== dnj-25, Auxilin in Caenorhabditis elegans ==

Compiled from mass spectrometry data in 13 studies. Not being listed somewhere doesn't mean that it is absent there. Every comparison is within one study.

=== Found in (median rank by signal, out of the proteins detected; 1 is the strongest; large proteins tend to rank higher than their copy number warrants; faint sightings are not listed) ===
* whole animal	no. 2200 of 5000 (3 studies, 2100 to 2400)
* young adult	no. 2400 of 5400 (1 study)
* whole organism	no. 2200 of 4800 (4 studies, 1900 to 2500)
* whole body	no. 3100 of 5100 (3 studies, 3000 to 3100)

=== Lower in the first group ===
* insoluble protein aggregates from Caenorhabditis elegans; day 6 vs day 0, wild type: 2.3-fold (n=3)

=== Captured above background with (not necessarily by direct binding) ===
* streptavidin pull-downs of biotinylated proteins from whole Caenorhabditis elegans animals; DAF-16::TurboID pull-down vs control line pull-down, wild-type background: 88-fold (n=3)
* streptavidin pull-downs of biotinylated proteins from whole Caenorhabditis elegans animals; DAF-16::TurboID pull-down in daf-2(e1370) vs control line pull-down: 53-fold (n=3)